Title: Caenorhabditis elegans drh-3, Dicer Related Helicase

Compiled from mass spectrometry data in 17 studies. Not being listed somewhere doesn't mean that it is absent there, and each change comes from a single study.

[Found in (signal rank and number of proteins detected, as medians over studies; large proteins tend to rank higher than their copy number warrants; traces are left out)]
  young adult | no. 1700 of 5200 (2 studies, 1000 to 2300)
  embryo | no. 1100 of 1900 (1 study)
  whole body | no. 2000 of 5100 (2 studies, 880 to 3100)
  whole animal | no. 2000 of 5000 (3 studies, 1200 to 2500)
  gonad | no. 1500 of 2700 (1 study)
  whole organism | no. 2200 of 4100 (4 studies, 1600 to 2900)

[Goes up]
  single whole adult Caenorhabditis elegans worms | adult day 10 vs adult day 5 | quantified only in Day 10 (n=10)
  whole adult C. elegans worms | day 15 vs day 1 of adulthood, wild type | 2.2× (n=4)

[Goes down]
  whole L1 larvae of Caenorhabditis elegans (wild type N2) | UV-B (60 mJ/cm2, 6 h) vs mock treatment | 2× (n=5)
  whole L1 larvae of Caenorhabditis elegans lin-52(n771) mutants | UV-B (60 mJ/cm2, 6 h) vs mock treatment | 1.8× (n=5)
  whole adult C. elegans worms | daf-2(e1370) vs wild type, both at day 15 of adulthood | quantified only in WT day 15 (n=4)

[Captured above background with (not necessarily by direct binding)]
  immunoprecipitates from wild-type Caenorhabditis elegans at day 5 of adulthood | anti-Lys48-linked polyubiquitin IP vs anti-FLAG control IP | 52× (n=3)
  antiserum co-immunoprecipitations from lysate of mixed-stage Caenorhabditis elegans worms | Sip1 pull-down vs pre-immune serum control, at 20 °C | 4.1× (n=3)
  antiserum co-immunoprecipitations from lysate of mixed-stage Caenorhabditis elegans worms | Hsp16.2 pull-down vs pre-immune serum control, at 20 °C | 7.1× (n=3)

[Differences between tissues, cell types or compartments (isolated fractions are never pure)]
  Caenorhabditis elegans | gonad vs intestine, tissue pooled from five worms | quantified only in gonad, 5 worms (n=4)